Title: PPP1R3C – Protein phosphatase 1 regulatory subunit 3C, Homo sapiens [Q9UQK1]

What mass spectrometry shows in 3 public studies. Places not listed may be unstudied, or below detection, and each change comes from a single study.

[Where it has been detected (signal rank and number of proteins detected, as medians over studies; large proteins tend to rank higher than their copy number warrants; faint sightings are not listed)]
bone marrow mesenchymal stromal cells [no. 3800 of 5800 (1 study)]

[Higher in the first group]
replicative senescence vs proliferative [human IMR90 lung fibroblasts]: 1.8-fold (n=4)
replicative senescence vs proliferative, both treated with 8 uM Bortezomib for 4 h [human IMR90 lung fibroblasts]: 1.5-fold (n=4)
8 uM Bortezomib (4 h) vs untreated, proliferative cells [human IMR90 lung fibroblasts]: 2.3-fold (n=4)
8 uM Bortezomib (4 h) vs untreated, senescent cells [human IMR90 lung fibroblasts]: 2-fold (n=4)

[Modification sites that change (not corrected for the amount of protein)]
S293 phosphorylation (Q9UQK1): 10% serum (10 min) vs untreated [human cardiac myocytes (HCM) in culture]: 2.7-fold higher (n=4)